Compounds identified in capelin (Mallotus villosus) flesh

Capelin, a small marine fish of the smelt family, was extracted and analysed by liquid chromatography with tandem mass spectrometry in a broad survey of foods. Compounds were named by matching fragmentation spectra to public reference libraries, so only a small set of well-characterised molecules is listed.

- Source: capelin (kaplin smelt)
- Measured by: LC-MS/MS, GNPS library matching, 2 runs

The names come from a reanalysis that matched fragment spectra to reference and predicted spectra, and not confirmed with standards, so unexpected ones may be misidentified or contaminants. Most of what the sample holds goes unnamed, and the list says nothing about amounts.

- Glycerophosphocholine — seen in 2 of 2 runs
- Phenylalanine — seen in 2 of 2 runs
- Tyrosine — seen in 2 of 2 runs
- 3-Methylhistidine — seen in 1 of 2 runs
- Anserine — seen in 1 of 2 runs
- Tryptophan — seen in 1 of 2 runs

Anserine, a histidine dipeptide abundant in fish and bird muscle, and 3-methylhistidine, a product of methylated actin and myosin, reflect the muscle tissue. Glycerophosphocholine is a common breakdown product of membrane phospholipids.